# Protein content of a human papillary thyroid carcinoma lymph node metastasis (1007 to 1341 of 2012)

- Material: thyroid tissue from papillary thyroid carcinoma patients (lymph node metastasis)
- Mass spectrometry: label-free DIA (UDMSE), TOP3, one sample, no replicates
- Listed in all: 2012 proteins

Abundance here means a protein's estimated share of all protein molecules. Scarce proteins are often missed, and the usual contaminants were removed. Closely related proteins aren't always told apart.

- COPE – Coatomer subunit epsilon [O14579]; 180 ppm
- HPRT1 – Hypoxanthine-guanine phosphoribosyltransferase [P00492]; 180 ppm
- RPA2 – Replication protein A 32 kDa subunit [P15927]; 180 ppm
- MYH2 – Myosin-2 [Q9UKX2]; 180 ppm
- AHCYL2 – Adenosylhomocysteinase 3 [Q96HN2]; 180 ppm
- CAV1 – Caveolin-1 [Q03135]; 180 ppm
- TRIM25 – E3 ubiquitin/ISG15 ligase TRIM25 [Q14258]; 180 ppm
- PGRMC2 – Membrane-associated progesterone receptor component 2 [O15173]; 180 ppm
- IPO5 – Importin-5 [O00410]; 180 ppm
- DNAJB11 – DnaJ homolog subfamily B member 11 [Q9UBS4]; 180 ppm
- PSMC2 – 26S proteasome regulatory subunit 7 [P35998]; 180 ppm
- NAMPT – Nicotinamide phosphoribosyltransferase [P43490]; 180 ppm
- CNTRL – Centriolin [Q7Z7A1]; 180 ppm
- CKAP4 – Cytoskeleton-associated protein 4 [Q07065]; 180 ppm
- OGDH – 2-oxoglutarate dehydrogenase complex component E1 [Q02218]; 180 ppm
- C9 – Complement component C9 [P02748]; 180 ppm
- C1QC – Complement C1q subcomponent subunit C [P02747]; 180 ppm
- NAGK – N-acetyl-D-glucosamine kinase [Q9UJ70]; 180 ppm
- COL12A1 – Collagen alpha-1(XII) chain [Q99715]; 180 ppm
- TFG – Protein TFG [Q92734]; 180 ppm
- RPS29 – Small ribosomal subunit protein uS14 [P62273]; 180 ppm
- PARVA – Alpha-parvin [Q9NVD7]; 180 ppm
- HSD17B12 – Very-long-chain 3-oxoacyl-CoA reductase [Q53GQ0]; 180 ppm
- CPNE1 – Copine-1 [Q99829]; 180 ppm
- COPG1 – Coatomer subunit gamma-1 [Q9Y678]; 180 ppm
- CFL2 – Cofilin-2 [Q9Y281]; 180 ppm
- LRG1 – Leucine-rich alpha-2-glycoprotein [P02750]; 180 ppm
- HLA-A – HLA class I histocompatibility antigen, A alpha chain [P04439]; 180 ppm
- CSNK2A3 – Casein kinase II subunit alpha 3 [Q8NEV1]; 180 ppm
- SDHA – Succinate dehydrogenase [ubiquinone] flavoprotein subunit, mitochondrial [P31040]; 180 ppm
- GGT5 – Glutathione hydrolase 5 proenzyme [P36269]; 180 ppm
- BPNT1 – 3'(2'),5'-bisphosphate nucleotidase 1 [O95861]; 180 ppm
- EIF3D – Eukaryotic translation initiation factor 3 subunit D [O15371]; 180 ppm
- SF3A3 – Splicing factor 3A subunit 3 [Q12874]; 180 ppm
- FBL – rRNA 2'-O-methyltransferase fibrillarin [P22087]; 180 ppm
- AIMP2 – Aminoacyl tRNA synthase complex-interacting multifunctional protein 2 [Q13155]; 180 ppm
- DHX15 – ATP-dependent RNA helicase DHX15 [O43143]; 180 ppm
- GLIPR2 – Golgi-associated plant pathogenesis-related protein 1 [Q9H4G4]; 180 ppm
- SEC61B – Protein transport protein Sec61 subunit beta [P60468]; 170 ppm
- ICAM1 – Intercellular adhesion molecule 1 [P05362]; 170 ppm
- MAP1A – Microtubule-associated protein 1A [P78559]; 170 ppm
- GNG12 – Guanine nucleotide-binding protein G(I)/G(S)/G(O) subunit gamma-12 [Q9UBI6]; 170 ppm
- PSMD3 – 26S proteasome non-ATPase regulatory subunit 3 [O43242]; 170 ppm
- RO60 – RNA-binding protein RO60 [P10155]; 170 ppm
- CFHR1 – Complement factor H-related protein 1 [Q03591]; 170 ppm
- FARSA – Phenylalanine--tRNA ligase alpha subunit [Q9Y285]; 170 ppm
- DDX39A – ATP-dependent RNA helicase DDX39A [O00148]; 170 ppm
- ATL3 – Atlastin-3 [Q6DD88]; 170 ppm
- ATP5MK – ATP synthase F(0) complex subunit k, mitochondrial [Q96IX5]; 170 ppm
- USO1 – General vesicular transport factor p115 [O60763]; 170 ppm
- SRSF9 – Serine/arginine-rich splicing factor 9 [Q13242]; 170 ppm
- CSE1L – Exportin-2 [P55060]; 170 ppm
- AIMP1 – Aminoacyl tRNA synthase complex-interacting multifunctional protein 1 [Q12904]; 170 ppm
- PABPN1 – Polyadenylate-binding protein 2 [Q86U42]; 170 ppm
- PCBD1 – Pterin-4-alpha-carbinolamine dehydratase [P61457]; 170 ppm
- NID1 – Nidogen-1 [P14543]; 170 ppm
- RPS28 – Small ribosomal subunit protein eS28 [P62857]; 170 ppm
- MLEC – Malectin [Q14165]; 170 ppm
- SUMF2 – Inactive C-alpha-formylglycine-generating enzyme 2 [Q8NBJ7]; 170 ppm
- BCAP31 – B-cell receptor-associated protein 31 [P51572]; 170 ppm
- DTD1 – D-aminoacyl-tRNA deacylase 1 [Q8TEA8]; 170 ppm
- HMGCL – Hydroxymethylglutaryl-CoA lyase, mitochondrial [P35914]; 170 ppm
- PSMB5 – Proteasome subunit beta type-5 [P28074]; 170 ppm
- ATP1A1 – Sodium/potassium-transporting ATPase subunit alpha-1 [P05023]; 170 ppm
- TNS1 – Tensin-1 [Q9HBL0]; 170 ppm
- PURB – Transcriptional regulator protein Pur-beta [Q96QR8]; 170 ppm
- CZIB – CXXC motif containing zinc binding protein [Q9NWV4]; 170 ppm
- USP14 – Ubiquitin carboxyl-terminal hydrolase 14 [P54578]; 170 ppm
- SAE1 – SUMO-activating enzyme subunit 1 [Q9UBE0]; 170 ppm
- ATP5MF – ATP synthase F(0) complex subunit f, mitochondrial [P56134]; 170 ppm
- BCAM – Basal cell adhesion molecule [P50895]; 170 ppm
- C1QA – Complement C1q subcomponent subunit A [P02745]; 170 ppm
- LSM8 – U6 snRNA-associated Sm-like protein LSm8 [O95777]; 170 ppm
- SF1 – Splicing factor 1 [Q15637]; 170 ppm
- TES – Testin [Q9UGI8]; 170 ppm
- VPS29 – Vacuolar protein sorting-associated protein 29 [Q9UBQ0]; 170 ppm
- NCL – Nucleolin [P19338]; 170 ppm
- UBE2V1 – Ubiquitin-conjugating enzyme E2 variant 1 [Q13404]; 170 ppm
- TMED4 – Transmembrane emp24 domain-containing protein 4 [Q7Z7H5]; 170 ppm
- SPTBN4 – Spectrin beta chain, non-erythrocytic 4 [Q9H254]; 170 ppm
- DNAH2 – Dynein axonemal heavy chain 2 [Q9P225]; 170 ppm
- SUCLG2 – Succinate--CoA ligase [GDP-forming] subunit beta, mitochondrial [Q96I99]; 170 ppm
- AARS1 – Alanine--tRNA ligase, cytoplasmic [P49588]; 170 ppm
- VASP – Vasodilator-stimulated phosphoprotein [P50552]; 170 ppm
- SHBG – Sex hormone-binding globulin [P04278]; 170 ppm
- ALDH7A1 – Alpha-aminoadipic semialdehyde dehydrogenase [P49419]; 160 ppm
- HSP90AB2P – Putative heat shock protein HSP 90-beta 2 [Q58FF8]; 160 ppm
- NOP58 – Nucleolar protein 58 [Q9Y2X3]; 160 ppm
- HLA-DRB1 – HLA class II histocompatibility antigen, DRB1 beta chain [P01911]; 160 ppm
- BLVRA – Biliverdin reductase A [P53004]; 160 ppm
- SKIC8 – Superkiller complex protein 8 [Q9GZS3]; 160 ppm
- HSPH1 – Heat shock protein 105 kDa [Q92598]; 160 ppm
- NDUFS1 – NADH-ubiquinone oxidoreductase 75 kDa subunit, mitochondrial [P28331]; 160 ppm
- GALM – Galactose mutarotase [Q96C23]; 160 ppm
- SCRN1 – Secernin-1 [Q12765]; 160 ppm
- PSMD2 – 26S proteasome non-ATPase regulatory subunit 2 [Q13200]; 160 ppm
- EIF6 – Eukaryotic translation initiation factor 6 [P56537]; 160 ppm
- EIF3F – Eukaryotic translation initiation factor 3 subunit F [O00303]; 160 ppm
- PEF1 – Peflin [Q9UBV8]; 160 ppm
- SEC23A – Protein transport protein Sec23A [Q15436]; 160 ppm
- IGHV3-15 – Immunoglobulin heavy variable 3-15 [A0A0B4J1V0]; 160 ppm
- AP2B1 – AP-2 complex subunit beta [P63010]; 160 ppm
- STRAP – Serine-threonine kinase receptor-associated protein [Q9Y3F4]; 160 ppm
- EIF2S3 – Eukaryotic translation initiation factor 2 subunit 3 [P41091]; 160 ppm
- UACA – Uveal autoantigen with coiled-coil domains and ankyrin repeats [Q9BZF9]; 160 ppm
- PAXX – Protein PAXX [Q9BUH6]; 160 ppm
- ACY1 – Aminoacylase-1 [Q03154]; 160 ppm
- KIF5B – Kinesin-1 heavy chain [P33176]; 160 ppm
- NUDT4B – Diphosphoinositol polyphosphate phosphohydrolase NUDT4B [A0A024RBG1]; 160 ppm
- UBE2I – SUMO-conjugating enzyme UBC9 [P63279]; 160 ppm
- IGF2BP2 – Insulin-like growth factor 2 mRNA-binding protein 2 [Q9Y6M1]; 160 ppm
- DLAT – Dihydrolipoyllysine-residue acetyltransferase component of pyruvate dehydrogenase complex, mitochondrial [P10515]; 160 ppm
- RAC2 – Ras-related C3 botulinum toxin substrate 2 [P15153]; 160 ppm
- UBR4 – E3 ubiquitin-protein ligase UBR4 [Q5T4S7]; 160 ppm
- RPA1 – Replication protein A 70 kDa DNA-binding subunit [P27694]; 160 ppm
- AP2M1 – AP-2 complex subunit mu [Q96CW1]; 160 ppm
- GPRC5A – Retinoic acid-induced protein 3 [Q8NFJ5]; 160 ppm
- TCEA1 – Transcription elongation factor A protein 1 [P23193]; 160 ppm
- PSMC1 – 26S proteasome regulatory subunit 4 [P62191]; 160 ppm
- TFAM – Transcription factor A, mitochondrial [Q00059]; 160 ppm
- CPNE3 – Copine-3 [O75131]; 160 ppm
- CCDC180 – Coiled-coil domain-containing protein 180 [Q9P1Z9]; 160 ppm
- VPS26A – Vacuolar protein sorting-associated protein 26A [O75436]; 160 ppm
- SURF4 – Surfeit locus protein 4 [O15260]; 160 ppm
- MPI – Mannose-6-phosphate isomerase [P34949]; 160 ppm
- SEC31A – Protein transport protein Sec31A [O94979]; 150 ppm
- STAT3 – Signal transducer and activator of transcription 3 [P40763]; 150 ppm
- SF3A1 – Splicing factor 3A subunit 1 [Q15459]; 150 ppm
- DYNLRB1 – Dynein light chain roadblock-type 1 [Q9NP97]; 150 ppm
- KARS1 – Lysine--tRNA ligase [Q15046]; 150 ppm
- MYLK – Myosin light chain kinase, smooth muscle [Q15746]; 150 ppm
- PDLIM3 – PDZ and LIM domain protein 3 [Q53GG5]; 150 ppm
- PSMB2 – Proteasome subunit beta type-2 [P49721]; 150 ppm
- ADH1B – All-trans-retinol dehydrogenase [NAD(+)] ADH1B [P00325]; 150 ppm
- PSMD13 – 26S proteasome non-ATPase regulatory subunit 13 [Q9UNM6]; 150 ppm
- ENO3 – Beta-enolase [P13929]; 150 ppm
- CBX5 – Chromobox protein homolog 5 [P45973]; 150 ppm
- TMOD3 – Tropomodulin-3 [Q9NYL9]; 150 ppm
- ACAA1 – 3-ketoacyl-CoA thiolase, peroxisomal [P09110]; 150 ppm
- AIFM1 – Apoptosis-inducing factor 1, mitochondrial [O95831]; 150 ppm
- ESYT1 – Extended synaptotagmin-1 [Q9BSJ8]; 150 ppm
- CHMP4B – Charged multivesicular body protein 4b [Q9H444]; 150 ppm
- NDUFS3 – NADH dehydrogenase [ubiquinone] iron-sulfur protein 3, mitochondrial [O75489]; 150 ppm
- CCAR2 – Cell cycle and apoptosis regulator protein 2 [Q8N163]; 150 ppm
- DNAH3 – Dynein axonemal heavy chain 3 [Q8TD57]; 150 ppm
- NIPSNAP1 – Protein NipSnap homolog 1 [Q9BPW8]; 150 ppm
- RBM14 – RNA-binding protein 14 [Q96PK6]; 150 ppm
- HDAC1 – Histone deacetylase 1 [Q13547]; 150 ppm
- ST13P4 – Putative protein FAM10A4 [Q8IZP2]; 150 ppm
- GFPT1 – Glutamine--fructose-6-phosphate aminotransferase [isomerizing] 1 [Q06210]; 150 ppm
- SNX3 – Sorting nexin-3 [O60493]; 150 ppm
- JUP – Junction plakoglobin [P14923]; 150 ppm
- PBXIP1 – Pre-B-cell leukemia transcription factor-interacting protein 1 [Q96AQ6]; 150 ppm
- DDX19A – ATP-dependent RNA helicase DDX19A [Q9NUU7]; 150 ppm
- BACC1 – BPTF-associated chromatin complex component 1 [Q8IXM2]; 150 ppm
- CHCHD3 – MICOS complex subunit MIC19 [Q9NX63]; 150 ppm
- PSMB6 – Proteasome subunit beta type-6 [P28072]; 150 ppm
- KLKB1 – Plasma kallikrein [P03952]; 150 ppm
- IGHV1-69 – Immunoglobulin heavy variable 1-69 [P01742]; 150 ppm
- COL4A2 – Collagen alpha-2(IV) chain [P08572]; 150 ppm
- ISYNA1 – Inositol-3-phosphate synthase 1 [Q9NPH2]; 150 ppm
- OBSCN – Obscurin [Q5VST9]; 150 ppm
- SLC25A6 – ADP/ATP translocase 3 [P12236]; 150 ppm
- DDX6 – Probable ATP-dependent RNA helicase DDX6 [P26196]; 150 ppm
- MYL4 – Myosin light chain 4 [P12829]; 150 ppm
- UBE2N – Ubiquitin-conjugating enzyme E2 N [P61088]; 150 ppm
- CRKL – Crk-like protein [P46109]; 150 ppm
- G3BP1 – Ras GTPase-activating protein-binding protein 1 [Q13283]; 150 ppm
- DCTN1 – Dynactin subunit 1 [Q14203]; 150 ppm
- ACLY – ATP-citrate synthase [P53396]; 150 ppm
- PTPA – Serine/threonine-protein phosphatase 2A activator [Q15257]; 150 ppm
- ABAT – 4-aminobutyrate aminotransferase, mitochondrial [P80404]; 150 ppm
- ITPR3 – Inositol 1,4,5-trisphosphate-gated calcium channel ITPR3 [Q14573]; 150 ppm
- RAB2A – Ras-related protein Rab-2A [P61019]; 150 ppm
- QDPR – Dihydropteridine reductase [P09417]; 150 ppm
- TNXB – Tenascin-X [P22105]; 150 ppm
- GRB2 – Growth factor receptor-bound protein 2 [P62993]; 150 ppm
- UCHL3 – Ubiquitin carboxyl-terminal hydrolase isozyme L3 [P15374]; 150 ppm
- MPO – Myeloperoxidase [P05164]; 150 ppm
- IARS1 – Isoleucine--tRNA ligase, cytoplasmic [P41252]; 150 ppm
- KTN1 – Kinectin [Q86UP2]; 150 ppm
- C8G – Complement component C8 gamma chain [P07360]; 150 ppm
- TBCB – Tubulin-folding cofactor B [Q99426]; 150 ppm
- ECHDC1 – Ethylmalonyl-CoA decarboxylase [Q9NTX5]; 150 ppm
- NDUFB9 – NADH dehydrogenase [ubiquinone] 1 beta subcomplex subunit 9 [Q9Y6M9]; 150 ppm
- RANBP2 – E3 SUMO-protein ligase RanBP2 [P49792]; 150 ppm
- CPQ – Carboxypeptidase Q [Q9Y646]; 150 ppm
- EIF3H – Eukaryotic translation initiation factor 3 subunit H [O15372]; 150 ppm
- F12 – Coagulation factor XII [P00748]; 140 ppm
- RCN1 – Reticulocalbin-1 [Q15293]; 140 ppm
- IFI16 – Gamma-interferon-inducible protein 16 [Q16666]; 140 ppm
- RSU1 – Ras suppressor protein 1 [Q15404]; 140 ppm
- BCOR – BCL-6 corepressor [Q6W2J9]; 140 ppm
- HSDL2 – Hydroxysteroid dehydrogenase-like protein 2 [Q6YN16]; 140 ppm
- FAM3C – Protein FAM3C [Q92520]; 140 ppm
- FHL2 – Four and a half LIM domains protein 2 [Q14192]; 140 ppm
- ADD3 – Gamma-adducin [Q9UEY8]; 140 ppm
- CHID1 – Chitinase domain-containing protein 1 [Q9BWS9]; 140 ppm
- HNRNPA1L2 – Heterogeneous nuclear ribonucleoprotein A1-like 2 [Q32P51]; 140 ppm
- ASPH – Aspartyl/asparaginyl beta-hydroxylase [Q12797]; 140 ppm
- PSMD12 – 26S proteasome non-ATPase regulatory subunit 12 [O00232]; 140 ppm
- SMARCC2 – SWI/SNF complex subunit SMARCC2 [Q8TAQ2]; 140 ppm
- EIF3A – Eukaryotic translation initiation factor 3 subunit A [Q14152]; 140 ppm
- MCCC2 – Methylcrotonoyl-CoA carboxylase beta chain, mitochondrial [Q9HCC0]; 140 ppm
- EML4 – Echinoderm microtubule-associated protein-like 4 [Q9HC35]; 140 ppm
- TMED9 – Transmembrane emp24 domain-containing protein 9 [Q9BVK6]; 140 ppm
- TPM1 – Tropomyosin alpha-1 chain [P09493]; 140 ppm
- DNAJA1 – DnaJ homolog subfamily A member 1 [P31689]; 140 ppm
- RCC1 – Regulator of chromosome condensation [P18754]; 140 ppm
- IMPDH2 – Inosine-5'-monophosphate dehydrogenase 2 [P12268]; 140 ppm
- TOMM70 – Mitochondrial import receptor subunit TOM70 [O94826]; 140 ppm
- CYC1 – Cytochrome c1, heme protein, mitochondrial [P08574]; 140 ppm
- ADSS2 – Adenylosuccinate synthetase isozyme 2 [P30520]; 140 ppm
- HEXB – Beta-hexosaminidase subunit beta [P07686]; 140 ppm
- GORASP2 – Golgi reassembly-stacking protein 2 [Q9H8Y8]; 140 ppm
- BUB3 – Mitotic checkpoint protein BUB3 [O43684]; 140 ppm
- VPS4B – Vacuolar protein sorting-associated protein 4B [O75351]; 140 ppm
- MTAP – S-methyl-5'-thioadenosine phosphorylase [Q13126]; 140 ppm
- PYCARD – Apoptosis-associated speck-like protein containing a CARD [Q9ULZ3]; 140 ppm
- PPP5C – Serine/threonine-protein phosphatase 5 [P53041]; 140 ppm
- FBLN5 – Fibulin-5 [Q9UBX5]; 140 ppm
- CARHSP1 – Calcium-regulated heat-stable protein 1 [Q9Y2V2]; 140 ppm
- PCNA – Proliferating cell nuclear antigen [P12004]; 140 ppm
- SAA4 – Serum amyloid A-4 protein [P35542]; 140 ppm
- SBDS – Ribosome maturation protein SBDS [Q9Y3A5]; 140 ppm
- DNAJC8 – DnaJ homolog subfamily C member 8 [O75937]; 140 ppm
- EMD – Emerin [P50402]; 140 ppm
- SNX6 – Sorting nexin-6 [Q9UNH7]; 140 ppm
- ADRM1 – Proteasomal ubiquitin receptor ADRM1 [Q16186]; 140 ppm
- STOML2 – Stomatin-like protein 2, mitochondrial [Q9UJZ1]; 140 ppm
- PSMD7 – 26S proteasome non-ATPase regulatory subunit 7 [P51665]; 140 ppm
- PSMD4 – 26S proteasome non-ATPase regulatory subunit 4 [P55036]; 140 ppm
- HLA-E – HLA class I histocompatibility antigen, alpha chain E [P13747]; 140 ppm
- API5 – Apoptosis inhibitor 5 [Q9BZZ5]; 140 ppm
- PRPF8 – Pre-mRNA-processing-splicing factor 8 [Q6P2Q9]; 140 ppm
- TLN2 – Talin-2 [Q9Y4G6]; 140 ppm
- ATP6V1B1 – V-type proton ATPase subunit B, kidney isoform [P15313]; 140 ppm
- ALDH6A1 – Methylmalonate-semialdehyde/malonate-semialdehyde dehydrogenase [acylating], mitochondrial [Q02252]; 140 ppm
- TSN – Translin [Q15631]; 140 ppm
- TCEAL3 – Transcription elongation factor A protein-like 3 [Q969E4]; 140 ppm
- NUDT21 – Cleavage and polyadenylation specificity factor subunit 5 [O43809]; 140 ppm
- PLPBP – Pyridoxal phosphate homeostasis protein [O94903]; 140 ppm
- CNBP – CCHC-type zinc finger nucleic acid binding protein [P62633]; 140 ppm
- PPP2R1B – Serine/threonine-protein phosphatase 2A 65 kDa regulatory subunit A beta isoform [P30154]; 140 ppm
- SF3B5 – Splicing factor 3B subunit 5 [Q9BWJ5]; 140 ppm
- TWF1 – Twinfilin-1 [Q12792]; 140 ppm
- SARNP – SAP domain-containing ribonucleoprotein [P82979]; 140 ppm
- DNM2 – Dynamin-2 [P50570]; 140 ppm
- SNRPA – U1 small nuclear ribonucleoprotein A [P09012]; 130 ppm
- NIPSNAP2 – Protein NipSnap homolog 2 [O75323]; 130 ppm
- HSPA4L – Heat shock 70 kDa protein 4L [O95757]; 130 ppm
- CROCC – Rootletin [Q5TZA2]; 130 ppm
- IST1 – IST1 homolog [P53990]; 130 ppm
- DNPH1 – 5-hydroxymethyl-dUMP N-hydrolase [O43598]; 130 ppm
- SCFD1 – Sec1 family domain-containing protein 1 [Q8WVM8]; 130 ppm
- P0DOX6 – Immunoglobulin mu heavy chain; 130 ppm
- DNAJC13 – DnaJ homolog subfamily C member 13 [O75165]; 130 ppm
- HIBCH – 3-hydroxyisobutyryl-CoA hydrolase, mitochondrial [Q6NVY1]; 130 ppm
- C1QB – Complement C1q subcomponent subunit B [P02746]; 130 ppm
- GOT1 – Aspartate aminotransferase, cytoplasmic [P17174]; 130 ppm
- SCPEP1 – Retinoid-inducible serine carboxypeptidase [Q9HB40]; 130 ppm
- RARS1 – Arginine--tRNA ligase, cytoplasmic [P54136]; 130 ppm
- PEPD – Xaa-Pro dipeptidase [P12955]; 130 ppm
- NAPA – Alpha-soluble NSF attachment protein [P54920]; 130 ppm
- CYB5A – Cytochrome b5 [P00167]; 130 ppm
- ALAD – Delta-aminolevulinic acid dehydratase [P13716]; 130 ppm
- PAK2 – Serine/threonine-protein kinase PAK 2 [Q13177]; 130 ppm
- POTEI – POTE ankyrin domain family member I [P0CG38]; 130 ppm
- EIF4E – Eukaryotic translation initiation factor 4E [P06730]; 130 ppm
- MACROD1 – ADP-ribose glycohydrolase MACROD1 [Q9BQ69]; 130 ppm
- SF3B1 – Splicing factor 3B subunit 1 [O75533]; 130 ppm
- PON2 – Serum paraoxonase/arylesterase 2 [Q15165]; 130 ppm
- COPS4 – COP9 signalosome complex subunit 4 [Q9BT78]; 130 ppm
- PRKACA – cAMP-dependent protein kinase catalytic subunit alpha [P17612]; 130 ppm
- IDH3A – Isocitrate dehydrogenase [NAD] subunit alpha, mitochondrial [P50213]; 130 ppm
- RGPD1 – RANBP2-like and GRIP domain-containing protein 1 [P0DJD0]; 130 ppm
- MRE11 – Double-strand break repair protein MRE11 [P49959]; 130 ppm
- DPP3 – Dipeptidyl peptidase 3 [Q9NY33]; 130 ppm
- YARS1 – Tyrosine--tRNA ligase, cytoplasmic [P54577]; 130 ppm
- LRRC47 – Leucine-rich repeat-containing protein 47 [Q8N1G4]; 130 ppm
- LPCAT2 – Lysophosphatidylcholine acyltransferase 2 [Q7L5N7]; 130 ppm
- FN3KRP – Ketosamine-3-kinase [Q9HA64]; 130 ppm
- DUSP3 – Dual specificity protein phosphatase 3 [P51452]; 130 ppm
- SNRPA1 – U2 small nuclear ribonucleoprotein A' [P09661]; 130 ppm
- HSPB6 – Heat shock protein beta-6 [O14558]; 130 ppm
- CLTCL1 – Clathrin heavy chain 2 [P53675]; 130 ppm
- DNAJC3 – DnaJ homolog subfamily C member 3 [Q13217]; 130 ppm
- CD74 – HLA class II histocompatibility antigen gamma chain [P04233]; 130 ppm
- M6PR – Cation-dependent mannose-6-phosphate receptor [P20645]; 130 ppm
- PREP – Prolyl endopeptidase [P48147]; 130 ppm
- SDHB – Succinate dehydrogenase [ubiquinone] iron-sulfur subunit, mitochondrial [P21912]; 130 ppm
- AIP – AH receptor-interacting protein [O00170]; 130 ppm
- PNPO – Pyridoxine-5'-phosphate oxidase [Q9NVS9]; 130 ppm
- FAM162A – Protein FAM162A [Q96A26]; 130 ppm
- RPL26L1 – Ribosomal protein uL24-like [Q9UNX3]; 130 ppm
- OCIAD2 – OCIA domain-containing protein 2 [Q56VL3]; 130 ppm
- NDRG1 – Protein NDRG1 [Q92597]; 130 ppm
- SPTBN2 – Spectrin beta chain, non-erythrocytic 2 [O15020]; 130 ppm
- HSP90AB3P – Putative heat shock protein HSP 90-beta-3 [Q58FF7]; 130 ppm
- DIABLO – Diablo IAP-binding mitochondrial protein [Q9NR28]; 130 ppm
- DNAJA2 – DnaJ homolog subfamily A member 2 [O60884]; 130 ppm
- SART3 – Spliceosome associated factor 3, U4/U6 recycling protein [Q15020]; 130 ppm
- GSTM5 – Glutathione S-transferase Mu 5 [P46439]; 130 ppm
- STOM – Stomatin [P27105]; 130 ppm
- CAB39 – Calcium-binding protein 39 [Q9Y376]; 130 ppm
- FAM120A – Constitutive coactivator of PPAR-gamma-like protein 1 [Q9NZB2]; 130 ppm
- IGHV3-72 – Immunoglobulin heavy variable 3-72 [A0A0B4J1Y9]; 130 ppm
- UQCRB – Cytochrome b-c1 complex subunit 7 [P14927]; 130 ppm
- OLFML1 – Olfactomedin-like protein 1 [Q6UWY5]; 130 ppm
- NIT2 – Omega-amidase NIT2 [Q9NQR4]; 120 ppm
- CFHR2 – Complement factor H-related protein 2 [P36980]; 120 ppm
- NKX2-1 – Homeobox protein Nkx-2.1 [P43699]; 120 ppm
- AKR1C1 – Aldo-keto reductase family 1 member C1 [Q04828]; 120 ppm
- CORO1C – Coronin-1C [Q9ULV4]; 120 ppm
- EPS8 – Epidermal growth factor receptor kinase substrate 8 [Q12929]; 120 ppm
- GPNMB – Transmembrane glycoprotein NMB [Q14956]; 120 ppm
- SLC25A1 – Tricarboxylate transport protein, mitochondrial [P53007]; 120 ppm
- RBBP4 – Histone-binding protein RBBP4 [Q09028]; 120 ppm
- OSTF1 – Osteoclast-stimulating factor 1 [Q92882]; 120 ppm
- NDUFV1 – NADH dehydrogenase [ubiquinone] flavoprotein 1, mitochondrial [P49821]; 120 ppm
- SPTB – Spectrin beta chain, erythrocytic [P11277]; 120 ppm
- SEPHS1 – Selenide, water dikinase 1 [P49903]; 120 ppm
- HSPA6 – Heat shock 70 kDa protein 6 [P17066]; 120 ppm
- CMAS – N-acylneuraminate cytidylyltransferase [Q8NFW8]; 120 ppm
- MYO6 – Unconventional myosin-VI [Q9UM54]; 120 ppm
- MYH4 – Myosin-4 [Q9Y623]; 120 ppm
- MYO18A – Unconventional myosin-XVIIIa [Q92614]; 120 ppm
- NMT1 – Glycylpeptide N-tetradecanoyltransferase 1 [P30419]; 120 ppm
- EEF1A1P5 – Putative elongation factor 1-alpha-like 3 [Q5VTE0]; 120 ppm
- CBR3 – Carbonyl reductase [NADPH] 3 [O75828]; 120 ppm
- BOD1L1 – Biorientation of chromosomes in cell division protein 1-like 1 [Q8NFC6]; 120 ppm
- NHERF1 – Na(+)/H(+) exchange regulatory cofactor NHE-RF1 [O14745]; 120 ppm
- FBXO2 – F-box only protein 2 [Q9UK22]; 120 ppm
- OCIAD1 – OCIA domain-containing protein 1 [Q9NX40]; 120 ppm
- WASF2 – Actin-binding protein WASF2 [Q9Y6W5]; 120 ppm